== Chlamydomonas reinhardtii 38 kDa RNA-binding protein (RB38) ==

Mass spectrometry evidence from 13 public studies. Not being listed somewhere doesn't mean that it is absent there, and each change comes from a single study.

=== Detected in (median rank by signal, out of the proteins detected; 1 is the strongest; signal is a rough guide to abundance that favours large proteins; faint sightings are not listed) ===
cultured cells — no. 160 of 1900 (10 studies, middle half 100 to 220)

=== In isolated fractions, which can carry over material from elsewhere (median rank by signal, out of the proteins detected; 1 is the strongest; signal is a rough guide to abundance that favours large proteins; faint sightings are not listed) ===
cultured cells, thylakoids — no. 180 of 2200 (1 study)
cultured cells, culture medium — no. 160 of 690 (1 study)
cultured cells, membranes — no. 420 of 1800 (1 study)